== Streptomyces coelicolor SCO2883 putative cytochrome P450. ==

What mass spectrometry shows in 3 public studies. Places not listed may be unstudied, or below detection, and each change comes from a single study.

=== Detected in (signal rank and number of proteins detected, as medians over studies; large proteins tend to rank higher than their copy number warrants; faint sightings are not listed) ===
cultured cells: rank 680 of 1800 (3 studies, 670 to 1000)

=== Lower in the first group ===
mycelium of Streptomyces coelicolor M145 from batch fermentations | 41 h vs 29 h after inoculation (after vs before phosphate depletion) | 4.3x (n=3)
mycelium of Streptomyces coelicolor M1152 from batch fermentations vs mycelium of Streptomyces coelicolor M145 from batch fermentations | M1152 vs M145 at 33 h after inoculation | 5.1x (n=3)
Streptomyces coelicolor A3(2) scbA deletion strains grown on solid 79NG medium | atrA overexpression vs empty vector, both in scbA deletion strain, 27 h | 7.1x (n=3)